# Polar metabolites in dry yellow soybeans (Glycine max)

Yellow soybeans bought from grocery stores were freeze-dried and ground, and their polar small molecules were profiled by hydrophilic-interaction LC-MS in negative ion mode. Mature soybeans store protein and oil along with sucrose and raffinose-family sugars, and legumes are known to accumulate malonic acid.

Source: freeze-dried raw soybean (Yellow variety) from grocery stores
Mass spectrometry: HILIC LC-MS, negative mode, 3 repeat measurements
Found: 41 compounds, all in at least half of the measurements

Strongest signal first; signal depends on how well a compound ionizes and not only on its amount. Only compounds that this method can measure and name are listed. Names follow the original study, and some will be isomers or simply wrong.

1. Malic acid
2. Sucrose
3. Malonic acid
4. Gluconic acid
5. Galactonic acid
6. Ribonic acid
7. 3-Hydroxy-3-methylglutaric acid
8. Pentonic acid (tentative)
9. Mannonic acid (tentative)
10. Gulonic acid (tentative)
11. Arabonic acid or Xylonic acid
12. Fumaric acid
13. Glycerophosphoinositol (tentative)
14. myo-Inositol
15. Lyxonic acid
16. Methylsuccinic acid
17. Salicylic acid
18. Glucaric acid
19. chiro-Inositol
20. Isocitric lactone
21. 2,4-Dihydroxybutyric acid
22. 2,6-Dihydroxybenzoic acid
23. Linoleoyl ethanolamide
24. Glycerophosphoglycerol
25. 3-Hydroxyadipic acid
26. 4-Pyridoxic acid
27. Uracil
28. N-Acetylaspartic acid
29. Arabitol or Xylitol
30. Ribitol
31. 2-Hydroxyadipic acid
32. Tricarballylic acid
33. Tartronic acid
34. Maleic acid
35. 4-Hydroxybutyric acid
36. Dihydroorotic acid
37. Orotic acid
38. Glutaric acid
39. 3-Methylglutaric acid or 2-Methylglutaric acid
40. 3-Methylglutaconic acid
41. N2-Acetyllysine

Malic acid, sucrose and malonic acid give the strongest signals; high malonate is a known feature of legume tissues. Several sugar acids (gluconic, galactonic, mannonic and gulonic acid) follow, along with chiro-inositol, an inositol isomer found in legumes. Linoleoyl ethanolamide, an N-acylethanolamine derived from linoleic acid, which is abundant in soybean oil, is also present.